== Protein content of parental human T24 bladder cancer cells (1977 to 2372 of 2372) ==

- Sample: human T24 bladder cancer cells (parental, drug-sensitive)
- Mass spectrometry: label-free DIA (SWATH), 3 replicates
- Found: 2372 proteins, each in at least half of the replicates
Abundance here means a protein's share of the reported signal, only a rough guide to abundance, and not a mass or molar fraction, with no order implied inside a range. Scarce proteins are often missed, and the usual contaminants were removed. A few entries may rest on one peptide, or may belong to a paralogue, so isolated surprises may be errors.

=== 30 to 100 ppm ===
- AAK1 AP2-associated protein kinase 1
- ABCF1 ATP-binding cassette sub-family F member 1
- ABCF3 ATP-binding cassette sub-family F member 3
- ABI1 Abl interactor 1
- ACO2 Aconitate hydratase, mitochondrial
- ACOX1 Peroxisomal acyl-coenzyme A oxidase 1
- ACSS2 Acetyl-coenzyme A synthetase, cytoplasmic
- ACTR1B Beta-centractin
- ACYP1 Acylphosphatase-1
- AFG3L2 Mitochondrial inner membrane m-AAA protease component AFG3L2
- AGL Glycogen debranching enzyme
- AGRN Agrin
- AIFM1 Apoptosis-inducing factor 1, mitochondrial
- AKAP12 A-kinase anchor protein 12
- ALCAM CD166 antigen
- AP3D1 AP-3 complex subunit delta-1
- APP Amyloid-beta precursor protein
- ARFIP1 Arfaptin-1
- ARL2BP ADP-ribosylation factor-like protein 2-binding protein
- ARMT1 Damage-control phosphatase ARMT1
- ASL Argininosuccinate lyase
- ASPH Aspartyl/asparaginyl beta-hydroxylase
- ATG4B Cysteine protease ATG4B
- ATP1A1 Sodium/potassium-transporting ATPase subunit alpha-1
- ATP2A2 Sarcoplasmic/endoplasmic reticulum calcium ATPase 2
- ATP5ME ATP synthase F(0) complex subunit e, mitochondrial
- ATP5PD ATP synthase peripheral stalk subunit d, mitochondrial
- BABAM2 BRISC and BRCA1-A complex member 2
- BAG2 BAG family molecular chaperone regulator 2
- BAIAP2L1 BAR/IMD domain-containing adapter protein 2-like 1
- BCL7C B-cell CLL/lymphoma 7 protein family member C
- BIN1 Myc box-dependent-interacting protein 1
- BLOC1S3 Biogenesis of lysosome-related organelles complex 1 subunit 3
- BRCC3 Lys-63-specific deubiquitinase BRCC36
- BRIX1 Ribosome biogenesis protein BRX1 homolog
- CANX Calnexin
- CARMIL1 F-actin-uncapping protein LRRC16A
- CASP3 Caspase-3
- CCAR1 Cell division cycle and apoptosis regulator protein 1
- CCDC22 Coiled-coil domain-containing protein 22
- CD2AP CD2-associated protein
- CDC42 Cell division control protein 42 homolog
- CHD4 Chromodomain-helicase-DNA-binding protein 4
- CHID1 Chitinase domain-containing protein 1
- CHMP2A Charged multivesicular body protein 2a
- CKAP4 Cytoskeleton-associated protein 4
- CLASP1 CLIP-associating protein 1
- CLEC2B C-type lectin domain family 2 member B
- CNOT1 CCR4-NOT transcription complex subunit 1
- COL12A1 Collagen alpha-1(XII) chain
- COMT Catechol O-methyltransferase
- COPS5 COP9 signalosome complex subunit 5
- CORO7 Coronin-7
- COX4I1 Cytochrome c oxidase subunit 4 isoform 1, mitochondrial
- CPSF2 Cleavage and polyadenylation specificity factor subunit 2
- CPT1A Carnitine O-palmitoyltransferase 1, liver isoform
- CRLF3 Cytokine receptor-like factor 3
- CRYZ Quinone oxidoreductase
- CSNK2A2 Casein kinase II subunit alpha'
- CTBP2 C-terminal-binding protein 2
- CUL1 Cullin-1
- CYB5R1 NADH-cytochrome b5 reductase 1
- DAP3 Small ribosomal subunit protein mS29
- DCPS m7GpppX diphosphatase
- DHRS1 Dehydrogenase/reductase SDR family member 1
- DHX30 ATP-dependent RNA helicase DHX30
- DHX36 ATP-dependent DNA/RNA helicase DHX36
- DIAPH2 Protein diaphanous homolog 2
- DPP7 Dipeptidyl peptidase 2
- DSG2 Desmoglein-2
- ECH1 Delta(3,5)-Delta(2,4)-dienoyl-CoA isomerase, mitochondrial
- EHHADH Peroxisomal bifunctional enzyme
- EIF2B4 Translation initiation factor eIF2B subunit delta
- EIF4A2 Eukaryotic initiation factor 4A-II
- ELOC Elongin-C
- ELP1 Elongator complex protein 1
- EMC1 ER membrane protein complex subunit 1
- EMD Emerin
- ENOPH1 Enolase-phosphatase E1
- EPN1 Epsin-1
- ERLIN2 Erlin-2
- ESF1 ESF1 homolog
- ESYT1 Extended synaptotagmin-1
- EXOC4 Exocyst complex component 4
- EXOC5 Exocyst complex component 5
- FAHD2A Oxaloacetate tautomerase FAHD2A, mitochondrial
- FAM120A Constitutive coactivator of PPAR-gamma-like protein 1
- FAM83H Protein FAM83H
- FBXO22 F-box only protein 22
- FDXR NADPH:adrenodoxin oxidoreductase, mitochondrial
- FKBP15 FK506-binding protein 15
- FKBP8 Peptidyl-prolyl cis-trans isomerase FKBP8
- FLNC Filamin-C
- FLOT1 Flotillin-1
- FLOT2 Flotillin-2
- FLYWCH2 FLYWCH family member 2
- FTO Alpha-ketoglutarate-dependent dioxygenase FTO
- FXR2 RNA-binding protein FXR2
- FYCO1 FYVE and coiled-coil domain-containing protein 1
- GALE UDP-glucose 4-epimerase
- GALNT2 Polypeptide N-acetylgalactosaminyltransferase 2
- GAN Gigaxonin
- GAPVD1 GTPase-activating protein and VPS9 domain-containing protein 1
- GAR1 H/ACA ribonucleoprotein complex subunit 1
- GATD1 Glutamine amidotransferase-like class 1 domain-containing protein 1
- GDAP2 Ganglioside-induced differentiation-associated protein 2
- GET3 ATPase GET3
- GIPC1 PDZ domain-containing protein GIPC1
- GLB1 Beta-galactosidase
- GMDS GDP-mannose 4,6 dehydratase
- GMPPB Mannose-1-phosphate guanylyltransferase catalytic subunit beta
- GNAI2 Guanine nucleotide-binding protein G(i) subunit alpha-2
- GNL3 Guanine nucleotide-binding protein-like 3
- GOLGB1 Golgin subfamily B member 1
- GOLM1 Golgi membrane protein 1
- GOLPH3 Golgi phosphoprotein 3
- GPD2 Glycerol-3-phosphate dehydrogenase, mitochondrial
- GRSF1 G-rich sequence factor 1
- GSK3A Glycogen synthase kinase-3 alpha
- GSTZ1 Maleylacetoacetate isomerase
- GTF3C1 General transcription factor 3C polypeptide 1
- GYS1 Glycogen [starch] synthase, muscle
- H1-10 Histone H1.10
- H1-5 Histone H1.5
- HAGH Hydroxyacylglutathione hydrolase, mitochondrial
- HERC4 Probable E3 ubiquitin-protein ligase HERC4
- HIBADH 3-hydroxyisobutyrate dehydrogenase, mitochondrial
- HIP1R Huntingtin-interacting protein 1-related protein
- HMG20A High mobility group protein 20A
- HS2ST1 Heparan sulfate 2-O-sulfotransferase 1
- HTATSF1 17S U2 SnRNP complex component HTATSF1
- IDH3B Isocitrate dehydrogenase [NAD] subunit beta, mitochondrial
- IFIT1 Antiviral innate immune response effector IFIT1
- IFIT5 Interferon-induced protein with tetratricopeptide repeats 5
- IGF2BP1 Insulin-like growth factor 2 mRNA-binding protein 1
- ILK Scaffold protein ILK
- IMP4 U3 small nucleolar ribonucleoprotein protein IMP4
- INTS5 Integrator complex subunit 5
- IST1 IST1 homolog
- ITGA2 Integrin alpha-2
- ITGA6 Integrin alpha-6
- ITGAV Integrin alpha-V
- ITGB1 Integrin beta-1
- KANK2 KN motif and ankyrin repeat domain-containing protein 2
- KAT7 Histone acetyltransferase KAT7
- KDM1A Lysine-specific histone demethylase 1A
- KGD4 Alpha-ketoglutarate dehydrogenase component 4
- KLHL42 Kelch-like protein 42
- KPNA4 Importin subunit alpha-3
- LAMA4 Laminin subunit alpha-4
- LAMA5 Laminin subunit alpha-5
- LAMB2 Laminin subunit beta-2
- LAMTOR3 Ragulator complex protein LAMTOR3
- LANCL2 LanC-like protein 2
- LGALS3BP Galectin-3-binding protein
- LIMD1 LIM domain-containing protein 1
- LONP1 Lon protease homolog, mitochondrial
- LPP Lipoma-preferred partner
- LRPPRC Leucine-rich PPR motif-containing protein, mitochondrial
- LRRC59 Leucine-rich repeat-containing protein 59
- LUC7L Putative RNA-binding protein Luc7-like 1
- MAGED2 Melanoma-associated antigen D2
- MAN2A1 Alpha-mannosidase 2
- MAP1B Microtubule-associated protein 1B
- MAP1S Microtubule-associated protein 1S
- MAPK14 Mitogen-activated protein kinase 14
- MCOLN1 Mucolipin-1
- MCTS1 Malignant T-cell-amplified sequence 1
- ME1 NADP-dependent malic enzyme
- ME2 NAD-dependent malic enzyme, mitochondrial
- MMAB Corrinoid adenosyltransferase MMAB
- MMP24OS Protein MMP24OS
- MPDZ Multiple PDZ domain protein
- MPO Myeloperoxidase
- MRPL13 Large ribosomal subunit protein uL13m
- MRPL23 Large ribosomal subunit protein uL23m
- MRPL37 Large ribosomal subunit protein mL37
- MRPL39 Large ribosomal subunit protein mL39
- MRPL44 Large ribosomal subunit protein mL44
- MRPL49 Large ribosomal subunit protein mL49
- MRPS14 Small ribosomal subunit protein uS14m
- MRPS18B Small ribosomal subunit protein mS40
- MSI2 RNA-binding protein Musashi homolog 2
- MT-CO2 Cytochrome c oxidase subunit 2
- MT1F Metallothionein-1F
- MTOR Serine/threonine-protein kinase mTOR
- MTX1 Metaxin-1
- MYBBP1A Myb-binding protein 1A
- MYO6 Unconventional myosin-VI
- MYOF Myoferlin
- NCBP1 Nuclear cap-binding protein subunit 1
- NCDN Neurochondrin
- NCEH1 Neutral cholesterol ester hydrolase 1
- NCLN BOS complex subunit NCLN
- NDUFA10 NADH dehydrogenase [ubiquinone] 1 alpha subcomplex subunit 10, mitochondrial
- NDUFA2 NADH dehydrogenase [ubiquinone] 1 alpha subcomplex subunit 2
- NDUFA6 NADH dehydrogenase [ubiquinone] 1 alpha subcomplex subunit 6
- NDUFA8 NADH dehydrogenase [ubiquinone] 1 alpha subcomplex subunit 8
- NDUFS1 NADH-ubiquinone oxidoreductase 75 kDa subunit, mitochondrial
- NDUFS4 NADH dehydrogenase [ubiquinone] iron-sulfur protein 4, mitochondrial
- NDUFS8 NADH dehydrogenase [ubiquinone] iron-sulfur protein 8, mitochondrial
- NELFA Negative elongation factor A
- NIT1 Deaminated glutathione amidase
- NMD3 60S ribosomal export protein NMD3
- NPLOC4 Nuclear protein localization protein 4 homolog
- NUDT19 Acyl-coenzyme A diphosphatase NUDT19
- NUP107 Nuclear pore complex protein Nup107
- NUP133 Nuclear pore complex protein Nup133
- NUP153 Nuclear pore complex protein Nup153
- OSBP Oxysterol-binding protein 1
- OSBPL3 Oxysterol-binding protein-related protein 3
- OXCT1 Succinyl-CoA:3-ketoacid coenzyme A transferase 1, mitochondrial
- OXSR1 Serine/threonine-protein kinase OSR1
- P4HA2 Prolyl 4-hydroxylase subunit alpha-2
- PAAF1 Proteasomal ATPase-associated factor 1
- PANK4 4'-phosphopantetheine phosphatase
- PBXIP1 Pre-B-cell leukemia transcription factor-interacting protein 1
- PCYT2 Ethanolamine-phosphate cytidylyltransferase
- PDCD11 Protein RRP5 homolog
- PDE12 2',5'-phosphodiesterase 12
- PDHB Pyruvate dehydrogenase E1 component subunit beta, mitochondrial
- PDS5A Sister chromatid cohesion protein PDS5 homolog A
- PDXP Chronophin
- PELP1 Proline-, glutamic acid- and leucine-rich protein 1
- PEX19 Peroxisomal biogenesis factor 19
- PFKL ATP-dependent 6-phosphofructokinase, liver type
- PHIP PH-interacting protein
- PI4KA Phosphatidylinositol 4-kinase alpha
- PLAU Urokinase-type plasminogen activator
- PLD3 5'-3' exonuclease PLD3
- PLS1 Plastin-1
- PLXNB2 Plexin-B2
- POF1B Protein POF1B
- POGLUT3 Protein O-glucosyltransferase 3
- POLR1C DNA-directed RNA polymerases I and III subunit RPAC1
- POLR2A DNA-directed RNA polymerase II subunit RPB1
- PPAT Amidophosphoribosyltransferase
- PRKACA cAMP-dependent protein kinase catalytic subunit alpha
- PRKACB cAMP-dependent protein kinase catalytic subunit beta
- PRKAG1 5'-AMP-activated protein kinase subunit gamma-1
- PROCR Endothelial protein C receptor
- PRRC2C Protein PRRC2C
- PSIP1 PC4 and SFRS1-interacting protein
- PSME3 Proteasome activator complex subunit 3
- PTK2 Focal adhesion kinase 1
- PTPRF Receptor-type tyrosine-protein phosphatase F
- PTRHD1 Putative peptidyl-tRNA hydrolase PTRHD1
- PTTG1IP Pituitary tumor-transforming gene 1 protein-interacting protein
- QSOX1 Sulfhydryl oxidase 1
- RAB10 Ras-related protein Rab-10
- RAB14 Ras-related protein Rab-14
- RAB18 Ras-related protein Rab-18
- RABL6 Rab-like protein 6
- RAI14 Ankycorbin
- RBBP5 Retinoblastoma-binding protein 5
- RBM19 Probable RNA-binding protein 19
- RBM22 Pre-mRNA-splicing factor RBM22
- RBM4B RNA-binding protein 4B
- RBMXL1 RNA binding motif protein, X-linked-like-1
- RECQL ATP-dependent DNA helicase Q1
- RELA Transcription factor p65
- RIGI Antiviral innate immune response receptor RIG-I
- RMDN3 Regulator of microtubule dynamics protein 3
- RNF213 E3 ubiquitin-protein ligase RNF213
- RNF40 E3 ubiquitin-protein ligase BRE1B
- ROCK2 Rho-associated protein kinase 2
- RPE Ribulose-phosphate 3-epimerase
- RPN1 Dolichyl-diphosphooligosaccharide--protein glycosyltransferase subunit 1
- RPRD1A Regulation of nuclear pre-mRNA domain-containing protein 1A
- RPRD2 Regulation of nuclear pre-mRNA domain-containing protein 2
- RRP1B Ribosomal RNA processing protein 1 homolog B
- RTN4 Reticulon-4
- SCRIB Protein scribble homolog
- SCYL1 N-terminal kinase-like protein
- SDC1 Syndecan-1
- SDHA Succinate dehydrogenase [ubiquinone] flavoprotein subunit, mitochondrial
- SDHB Succinate dehydrogenase [ubiquinone] iron-sulfur subunit, mitochondrial
- SEPHS1 Selenide, water dikinase 1
- SEPTIN10 Septin-10
- SLC35B2 Adenosine 3'-phospho 5'-phosphosulfate transporter 1
- SLIRP SRA stem-loop-interacting RNA-binding protein, mitochondrial
- SMAD2 Mothers against decapentaplegic homolog 2
- SMCHD1 Structural maintenance of chromosomes flexible hinge domain-containing protein 1
- SMS Spermine synthase
- SNX4 Sorting nexin-4
- SP1 Transcription factor Sp1
- SP100 Nuclear autoantigen Sp-100
- SPART Spartin
- SPTLC1 Serine palmitoyltransferase 1
- SRPK1 SRSF protein kinase 1
- SSNA1 Microtubule nucleation factor SSNA1
- STX12 Syntaxin-12
- STX6 Syntaxin-6
- SYNM Synemin
- SYNPO Synaptopodin
- TAOK3 Serine/threonine-protein kinase TAO3
- TBL1XR1 F-box-like/WD repeat-containing protein TBL1XR1
- THBS1 Thrombospondin-1
- THUMPD3 tRNA (guanine(6)-N(2))-methyltransferase THUMP3
- TIAL1 Nucleolysin TIAR
- TIMM44 Mitochondrial import inner membrane translocase subunit TIM44
- TIMM9 Mitochondrial import inner membrane translocase subunit Tim9
- TKFC Triokinase/FMN cyclase
- TMEM43 Transmembrane protein 43
- TMX1 Thioredoxin-related transmembrane protein 1
- TNPO3 Transportin-3
- TNS1 Tensin-1
- TOP2A DNA topoisomerase 2-alpha
- TPP2 Tripeptidyl-peptidase 2
- TRADD Tumor necrosis factor receptor type 1-associated DEATH domain protein
- TRIM56 E3 ubiquitin-protein ligase TRIM56
- TRIP4 Activating signal cointegrator 1
- TTC9C Tetratricopeptide repeat protein 9C
- TUBGCP2 Gamma-tubulin complex component 2
- UBE4A Ubiquitin conjugation factor E4 A
- UBQLN2 Ubiquilin-2
- UBXN7 UBX domain-containing protein 7
- UFL1 E3 UFM1-protein ligase 1
- UQCRC1 Cytochrome b-c1 complex subunit 1, mitochondrial
- UQCRH Cytochrome b-c1 complex subunit 6, mitochondrial
- USP11 Ubiquitin carboxyl-terminal hydrolase 11
- USP47 Ubiquitin carboxyl-terminal hydrolase 47
- USP9X Ubiquitin carboxyl-terminal hydrolase 9X
- UTRN Utrophin
- VCPIP1 Deubiquitinating protein VCPIP1
- WDFY1 WD repeat and FYVE domain-containing protein 1
- WDR18 WD repeat-containing protein 18
- WDR5 WD repeat-containing protein 5
- WRNIP1 ATPase WRNIP1
- XPO5 Exportin-5
- YAP1 Transcriptional coactivator YAP1
- YTHDC1 YTH domain-containing protein 1
- ZFR Zinc finger RNA-binding protein
- ZNF687 Zinc finger protein 687

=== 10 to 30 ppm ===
- ACADVL Very long-chain specific acyl-CoA dehydrogenase, mitochondrial
- ACSL3 Fatty acid CoA ligase Acsl3
- ACY1 Aminoacylase-1
- AK4 Adenylate kinase 4, mitochondrial
- ASMTL Probable bifunctional dTTP/UTP pyrophosphatase/methyltransferase protein
- ATP1B1 Sodium/potassium-transporting ATPase subunit beta-1
- ATP5F1C ATP synthase F(1) complex subunit gamma, mitochondrial
- BAG5 BAG family molecular chaperone regulator 5
- BSG Basigin
- CENPV Centromere protein V
- COL6A1 Collagen alpha-1(VI) chain
- COX5B Cytochrome c oxidase subunit 5B, mitochondrial
- CUL3 Cullin-3
- CYC1 Cytochrome c1, heme protein, mitochondrial
- DDOST Dolichyl-diphosphooligosaccharide--protein glycosyltransferase 48 kDa subunit
- DHCR7 7-dehydrocholesterol reductase
- DPM1 Dolichol-phosphate mannosyltransferase subunit 1
- ECPAS Proteasome adapter and scaffold protein ECM29
- EFL1 Elongation factor-like GTPase 1
- EMC7 Endoplasmic reticulum membrane protein complex subunit 7
- ETFA Electron transfer flavoprotein subunit alpha, mitochondrial
- EXOC7 Exocyst complex component 7
- GLG1 Golgi apparatus protein 1
- GLTP Glycolipid transfer protein
- GRIPAP1 GRIP1-associated protein 1
- GSN Gelsolin
- GSTM3 Glutathione S-transferase Mu 3
- ICAM1 Intercellular adhesion molecule 1
- IDH2 Isocitrate dehydrogenase [NADP], mitochondrial
- LYAR Cell growth-regulating nucleolar protein
- MACROD1 ADP-ribose glycohydrolase MACROD1
- METTL13 eEF1A lysine and N-terminal methyltransferase
- NBN Nibrin
- NFKB1 Nuclear factor NF-kappa-B p105 subunit
- OAS3 2'-5'-oligoadenylate synthase 3
- OGDH 2-oxoglutarate dehydrogenase complex component E1
- OPA1 Dynamin-like GTPase OPA1, mitochondrial
- OVCA2 Esterase OVCA2
- PIR Pirin
- PLIN4 Perilipin-4
- PPP1R12C Protein phosphatase 1 regulatory subunit 12C
- PPP2R5E Serine/threonine-protein phosphatase 2A 56 kDa regulatory subunit epsilon isoform
- PRPF3 U4/U6 small nuclear ribonucleoprotein Prp3
- RDH11 Retinol dehydrogenase 11
- REPS1 RalBP1-associated Eps domain-containing protein 1
- RPS6KA3 Ribosomal protein S6 kinase alpha-3
- SLC1A5 Neutral amino acid transporter B(0)
- SLC25A11 Mitochondrial 2-oxoglutarate/malate carrier protein
- TAGLN Transgelin
- TBC1D4 TBC1 domain family member 4
- TMEM179B Transmembrane protein 179B
- TOP1 DNA topoisomerase 1
- TOP2B DNA topoisomerase 2-beta
- TOR1AIP1 Torsin-1A-interacting protein 1
- TOR4A Torsin-4A
- TRNT1 CCA tRNA nucleotidyltransferase 1, mitochondrial
- UQCRB Cytochrome b-c1 complex subunit 7
- VDAC1 Non-selective voltage-gated ion channel VDAC1
- VDAC2 Non-selective voltage-gated ion channel VDAC2
- VRK1 Serine/threonine-protein kinase VRK1
- WASHC5 WASH complex subunit 5
- YARS2 Tyrosine--tRNA ligase, mitochondrial